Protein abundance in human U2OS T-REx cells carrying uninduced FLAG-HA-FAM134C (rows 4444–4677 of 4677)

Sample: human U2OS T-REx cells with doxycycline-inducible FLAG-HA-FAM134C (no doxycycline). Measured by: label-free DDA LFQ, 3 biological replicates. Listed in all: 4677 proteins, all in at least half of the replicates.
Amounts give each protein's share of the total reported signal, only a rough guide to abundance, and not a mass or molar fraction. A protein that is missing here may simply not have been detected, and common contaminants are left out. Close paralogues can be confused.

gene_name	protein	abundance (ppm)	found_in
MALT1	Mucosa-associated lymphoid tissue lymphoma translocation protein 1	2.3	2/3
ARMC10	Armadillo repeat-containing protein 10	2.3	3/3
FASTKD3	FAST kinase domain-containing protein 3, mitochondrial	2.3	3/3
KCTD9	BTB/POZ domain-containing protein KCTD9	2.3	2/3
PRKAB1	5'-AMP-activated protein kinase subunit beta-1	2.3	2/3
DUSP9	Dual specificity protein phosphatase 9	2.2	3/3
PFKFB3	6-phosphofructo-2-kinase/fructose-2,6-bisphosphatase 3	2.2	3/3
ARPP19	cAMP-regulated phosphoprotein 19	2.2	3/3
NDUFA12	NADH dehydrogenase [ubiquinone] 1 alpha subcomplex subunit 12	2.2	3/3
TJAP1	Tight junction-associated protein 1	2.2	2/3
EMC4	ER membrane protein complex subunit 4	2.2	2/3
NDUFB1	NADH dehydrogenase [ubiquinone] 1 beta subcomplex subunit 1	2.2	3/3
FAM171A1/FAM171A2	Protein FAM171A1	2.2	3/3
UBIAD1	UbiA prenyltransferase domain-containing protein 1	2.2	3/3
GNA12	Guanine nucleotide-binding protein subunit alpha-12	2.2	3/3
C16orf87	UPF0547 protein C16orf87	2.2	3/3
MIER1	Mesoderm induction early response protein 1	2.2	2/3
SAV1	Protein salvador homolog 1	2.2	3/3
C2CD4C	C2 calcium-dependent domain-containing protein 4C	2.2	3/3
ESYT2	Extended synaptotagmin-2	2.2	2/3
GATB	Glutamyl-tRNA(Gln) amidotransferase subunit B, mitochondrial	2.2	2/3
MED24	Mediator of RNA polymerase II transcription subunit 24	2.2	3/3
LRRC57	Leucine-rich repeat-containing protein 57	2.2	2/3
ZFAND2B	AN1-type zinc finger protein 2B	2.2	2/3
ATG2A	Autophagy-related protein 2 homolog A	2.2	3/3
KIF7	Kinesin-like protein KIF7	2.2	3/3
PCCA	Propionyl-CoA carboxylase alpha chain, mitochondrial	2.2	3/3
PDE4DIP	Myomegalin	2.2	3/3
EML3	Echinoderm microtubule-associated protein-like 3	2.1	2/3
MAOA/MAOB	Amine oxidase [flavin-containing] A	2.1	2/3
PDSS1	All trans-polyprenyl-diphosphate synthase PDSS1	2.1	3/3
HSD17B8	(3R)-3-hydroxyacyl-CoA dehydrogenase	2.1	2/3
NSMCE1	Non-structural maintenance of chromosomes element 1 homolog	2.1	3/3
AKAP8	A-kinase anchor protein 8	2.1	3/3
DDX28	Probable ATP-dependent RNA helicase DDX28	2.1	3/3
SHROOM1	Protein Shroom1	2.1	3/3
TIMELESS	Protein timeless homolog	2.1	3/3
POLG	DNA polymerase subunit gamma-1	2.1	3/3
GPD1L	Glycerol-3-phosphate dehydrogenase 1-like protein	2.1	2/3
NOC4L	Nucleolar complex protein 4 homolog	2.1	3/3
INTS12	Integrator complex subunit 12	2.1	3/3
SMPD4	Sphingomyelin phosphodiesterase 4	2.1	3/3
SYVN1	E3 ubiquitin-protein ligase synoviolin	2.1	2/3
SRR	Serine racemase	2.1	3/3
RER1	Protein RER1	2.1	3/3
MSH3	DNA mismatch repair protein Msh3	2.1	3/3
ALMS1	Centrosome-associated protein ALMS1	2.1	3/3
USP1	Ubiquitin carboxyl-terminal hydrolase 1	2.1	3/3
GPATCH4	G patch domain-containing protein 4	2.1	2/3
STK33	Serine/threonine-protein kinase 33	2.1	3/3
PRRC2B	Protein PRRC2B	2.1	3/3
CAPN7	Calpain-7	2	2/3
ULK3	Serine/threonine-protein kinase ULK3	2	3/3
DICER1	Endoribonuclease Dicer	2	2/3
GAK	Cyclin-G-associated kinase	2	3/3
TRIM44	Tripartite motif-containing protein 44	2	3/3
ATRN	Attractin	2	3/3
MTIF2	Translation initiation factor IF-2, mitochondrial	2	2/3
BICD1	Protein bicaudal D homolog 1	2	3/3
TTL	Tubulin--tyrosine ligase	2	3/3
XYLB	Xylulose kinase	2	3/3
PPA2	Inorganic pyrophosphatase 2, mitochondrial	2	3/3
DDX50	ATP-dependent RNA helicase DDX50	2	3/3
TRMT10A	tRNA methyltransferase 10 homolog A	2	3/3
LRRC8C	Volume-regulated anion channel subunit LRRC8C	2	3/3
RPP14	Ribonuclease P protein subunit p14	2	3/3
ERF	ETS domain-containing transcription factor ERF	2	2/3
ARHGEF12	Rho guanine nucleotide exchange factor 12	2	3/3
ABCC1	Multidrug resistance-associated protein 1	2	3/3
PRKRIP1	PRKR-interacting protein 1	2	2/3
CBX5	Chromobox protein homolog 5	1.9	3/3
PCIF1	mRNA (2'-O-methyladenosine-N(6)-)-methyltransferase	1.9	2/3
SUZ12	Polycomb protein SUZ12	1.9	2/3
SDE2	Splicing regulator SDE2	1.9	2/3
AAMDC	Mth938 domain-containing protein	1.9	2/3
ZFYVE16	Zinc finger FYVE domain-containing protein 16	1.9	3/3
HPCAL1/HPCA	Hippocalcin-like protein 1	1.9	2/3
ZNF428	Zinc finger protein 428	1.9	3/3
DHRS7B	Dehydrogenase/reductase SDR family member 7B	1.9	3/3
R3HDM1	R3H domain-containing protein 1	1.9	3/3
WRNIP1	ATPase WRNIP1	1.9	2/3
FAM177A1	Protein FAM177A1	1.9	3/3
SRSF10	Serine/arginine-rich splicing factor 10	1.9	2/3
PHKB	Phosphorylase b kinase regulatory subunit beta	1.8	2/3
URGCP	Up-regulator of cell proliferation	1.8	2/3
DCAKD	Dephospho-CoA kinase domain-containing protein	1.8	3/3
ZMYM3	Zinc finger MYM-type protein 3	1.8	3/3
BORCS5	BLOC-1-related complex subunit 5	1.8	2/3
FBXO5	F-box only protein 5	1.8	3/3
DNTTIP1	Deoxynucleotidyltransferase terminal-interacting protein 1	1.8	3/3
HEATR3	HEAT repeat-containing protein 3	1.8	3/3
MED27	Mediator of RNA polymerase II transcription subunit 27	1.8	2/3
POGLUT1	Protein O-glucosyltransferase 1	1.8	2/3
BLOC1S1	Biogenesis of lysosome-related organelles complex 1 subunit 1	1.8	3/3
FMC1/LUC7L2	Protein FMC1 homolog	1.8	2/3
ANAPC5	Anaphase-promoting complex subunit 5	1.8	3/3
SON	Protein SON	1.8	2/3
PTPN9	Tyrosine-protein phosphatase non-receptor type 9	1.8	3/3
SMARCA5/SMARCA1	SWI/SNF-related matrix-associated actin-dependent regulator of chromatin subfamily A member 5	1.8	3/3
NRBF2	Nuclear receptor-binding factor 2	1.8	2/3
TAF6	Transcription initiation factor TFIID subunit 6	1.8	2/3
WDR74	WD repeat-containing protein 74	1.8	2/3
SMAP2	Stromal membrane-associated protein 2	1.8	2/3
ACTBL2	Beta-actin-like protein 2	1.8	3/3
AFTPH	Aftiphilin	1.8	3/3
RNF216	E3 ubiquitin-protein ligase RNF216	1.7	2/3
RLIG1	RNA ligase 1	1.7	2/3
DNAJB14	DnaJ homolog subfamily B member 14	1.7	3/3
SMG7	Nonsense-mediated mRNA decay factor SMG7	1.7	3/3
PBLD	Phenazine biosynthesis-like domain-containing protein	1.7	3/3
ANAPC2	Anaphase-promoting complex subunit 2	1.7	3/3
KIAA0930	Uncharacterized protein KIAA0930	1.7	3/3
PPP1R21	Protein phosphatase 1 regulatory subunit 21	1.7	3/3
UNC119	Protein unc-119 homolog A	1.7	3/3
ETNK1	Ethanolamine kinase 1	1.7	2/3
PLCG2	1-phosphatidylinositol 4,5-bisphosphate phosphodiesterase gamma-2	1.7	3/3
DNA2	DNA replication ATP-dependent helicase/nuclease DNA2	1.7	3/3
ETV6	Transcription factor ETV6	1.7	2/3
PNMA1	Paraneoplastic antigen Ma1	1.7	3/3
LIN9	Protein lin-9 homolog	1.7	3/3
ATL1	Atlastin-1	1.7	2/3
OSBPL5	Oxysterol-binding protein-related protein 5	1.7	2/3
SPDL1	Protein Spindly	1.7	2/3
POLR1B	DNA-directed RNA polymerase I subunit RPA2	1.7	3/3
NDUFV3	NADH dehydrogenase [ubiquinone] flavoprotein 3, mitochondrial	1.7	2/3
SKA2	Spindle and kinetochore-associated protein 2	1.7	3/3
TMEM65	Transmembrane protein 65	1.7	2/3
WDSUB1	WD repeat, SAM and U-box domain-containing protein 1	1.7	3/3
HAUS8	HAUS augmin-like complex subunit 8	1.7	2/3
NAA30	N-alpha-acetyltransferase 30	1.6	2/3
AGRN	Agrin	1.6	3/3
CNOT4	CCR4-NOT transcription complex subunit 4	1.6	3/3
ELOA	Elongin-A	1.6	3/3
CWC22	Pre-mRNA-splicing factor CWC22 homolog	1.6	3/3
TATDN3	Deoxyribonuclease TATDN3	1.6	2/3
RNF25	E3 ubiquitin-protein ligase RNF25	1.6	2/3
MICU1	Calcium uptake protein 1, mitochondrial	1.6	2/3
PPP1R14C	Protein phosphatase 1 regulatory subunit 14C	1.6	2/3
LRRC1	Leucine-rich repeat-containing protein 1	1.6	3/3
SREK1IP1	Protein SREK1IP1	1.6	2/3
ANKRD50	Ankyrin repeat domain-containing protein 50	1.6	2/3
ATP6V0C	V-type proton ATPase 16 kDa proteolipid subunit c	1.6	2/3
ZNF148	Zinc finger protein 148	1.6	3/3
POGK	Pogo transposable element with KRAB domain	1.6	2/3
RTN1	Reticulon-1	1.6	3/3
SLC25A12	Electrogenic aspartate/glutamate antiporter SLC25A12, mitochondrial	1.5	3/3
LACTB	Serine beta-lactamase-like protein LACTB, mitochondrial	1.5	2/3
CENATAC	Centrosomal AT-AC splicing factor	1.5	3/3
ACAP2	Arf-GAP with coiled-coil, ANK repeat and PH domain-containing protein 2	1.5	2/3
PMS1	PMS1 protein homolog 1	1.5	2/3
RAD51AP1	RAD51-associated protein 1	1.5	2/3
DCAF12L1/DCAF12L2	DDB1- and CUL4-associated factor 12-like protein 1	1.5	3/3
TEX10	Testis-expressed protein 10	1.5	3/3
ARMC5	Armadillo repeat-containing protein 5	1.5	3/3
TDRKH	Tudor and KH domain-containing protein	1.5	2/3
KIF13B/KIF13A	Kinesin-like protein KIF13B	1.4	3/3
MTERF3	Transcription termination factor 3, mitochondrial	1.4	2/3
GALNS	N-acetylgalactosamine-6-sulfatase	1.4	2/3
FBN2	Fibrillin-2	1.4	2/3
RALGAPB	Ral GTPase-activating protein subunit beta	1.4	3/3
HPS6	BLOC-2 complex member HPS6	1.4	3/3
THAP12	52 kDa repressor of the inhibitor of the protein kinase	1.4	3/3
EXD2	Exonuclease 3'-5' domain-containing protein 2	1.3	3/3
TWSG1	Twisted gastrulation protein homolog 1	1.3	2/3
FRA10AC1	Protein FRA10AC1	1.3	3/3
OXR1	Oxidation resistance protein 1	1.3	3/3
RRP1	Ribosomal RNA processing protein 1 homolog A	1.3	2/3
SRRD	SRR1-like protein	1.3	3/3
SH3BP4	SH3 domain-binding protein 4	1.3	2/3
KCTD10	BTB/POZ domain-containing adapter for CUL3-mediated RhoA degradation protein 3	1.3	3/3
CHAF1B	Chromatin assembly factor 1 subunit B	1.3	3/3
LPIN2	Phosphatidate phosphatase LPIN2	1.3	2/3
TOMM7	Mitochondrial import receptor subunit TOM7 homolog	1.3	3/3
PARP12	Protein mono-ADP-ribosyltransferase PARP12	1.3	3/3
HAUS5	HAUS augmin-like complex subunit 5	1.3	2/3
ERCC3	General transcription and DNA repair factor IIH helicase/translocase subunit XPB	1.3	2/3
KIFAP3	Kinesin-associated protein 3	1.3	3/3
GTSE1	G2 and S phase-expressed protein 1	1.3	2/3
MADD	MAP kinase-activating death domain protein	1.3	2/3
ZC3H7B	Zinc finger CCCH domain-containing protein 7B	1.3	2/3
PJA2	E3 ubiquitin-protein ligase Praja-2	1.3	2/3
PXMP2	Peroxisomal membrane protein 2	1.2	3/3
ALKBH7	Alpha-ketoglutarate-dependent dioxygenase alkB homolog 7, mitochondrial	1.2	2/3
USP46/USP12	Ubiquitin carboxyl-terminal hydrolase 46	1.2	3/3
COBLL1	Cordon-bleu protein-like 1	1.2	2/3
ZMYM1	Zinc finger MYM-type protein 1	1.2	2/3
TOR2A	Prosalusin	1.2	2/3
FKBP7	Peptidyl-prolyl cis-trans isomerase FKBP7	1.2	3/3
PANK2	Pantothenate kinase 2, mitochondrial	1.2	2/3
FBXW9	F-box/WD repeat-containing protein 9	1.2	2/3
DTX2	Probable E3 ubiquitin-protein ligase DTX2	1.2	2/3
SFXN2	Sideroflexin-2	1.1	2/3
ZBTB10	Zinc finger and BTB domain-containing protein 10	1.1	2/3
NPRL3	GATOR1 complex protein NPRL3	1.1	3/3
OSBPL2	Oxysterol-binding protein-related protein 2	1.1	2/3
THOC2	THO complex subunit 2	1.1	2/3
SESTD1	SEC14 domain and spectrin repeat-containing protein 1	1.1	3/3
TERF2	Telomeric repeat-binding factor 2	1.1	3/3
IFIT1	Antiviral innate immune response effector IFIT1	1	3/3
RABGEF1	Rab5 GDP/GTP exchange factor	1	2/3
XRCC3	DNA repair protein XRCC3	1	2/3
STXBP4	Syntaxin-binding protein 4	1	2/3
LIPE	Hormone-sensitive lipase	1	3/3
TOPBP1	DNA topoisomerase 2-binding protein 1	1	2/3
YLPM1	YLP motif-containing protein 1	1	2/3
MINDY3	Ubiquitin carboxyl-terminal hydrolase MINDY-3	1	3/3
GTF2H1	General transcription factor IIH subunit 1	0.99	2/3
CDAN1	Codanin-1	0.99	3/3
IMPACT	Protein IMPACT	0.99	3/3
RSBN1	Lysine-specific demethylase 9	0.94	2/3
MET/INSR	Hepatocyte growth factor receptor	0.92	2/3
TSC22D4	TSC22 domain family protein 4	0.91	2/3
SESN2	Sestrin-2	0.9	3/3
MED11	Mediator of RNA polymerase II transcription subunit 11	0.9	2/3
TMEM201	Transmembrane protein 201	0.89	3/3
PKP4	Plakophilin-4	0.86	3/3
STX17	Syntaxin-17	0.85	2/3
TSC1	Hamartin	0.81	2/3
SPTBN2	Spectrin beta chain, non-erythrocytic 2	0.81	3/3
TBL3	Transducin beta-like protein 3	0.81	2/3
DALRD3	DALR anticodon-binding domain-containing protein 3	0.8	2/3
AMOT	Angiomotin	0.78	2/3
LOXL2	Lysyl oxidase homolog 2	0.76	2/3
RAB24	Ras-related protein Rab-24	0.75	2/3
ANAPC4	Anaphase-promoting complex subunit 4	0.74	2/3
IFT122	Intraflagellar transport protein 122 homolog	0.74	3/3
AP4B1	AP-4 complex subunit beta-1	0.72	3/3
MYEF2	Myelin expression factor 2	0.59	2/3
RELB	Transcription factor RelB	0.58	2/3
STK11IP	Serine/threonine-protein kinase 11-interacting protein	0.57	2/3
POMGNT2	Protein O-linked-mannose beta-1,4-N-acetylglucosaminyltransferase 2	0.56	2/3
NCK2	Cytoplasmic protein NCK2	0.54	3/3
CTIF	CBP80/20-dependent translation initiation factor	0.54	2/3
ZYG11B	Protein zyg-11 homolog B	0.39	2/3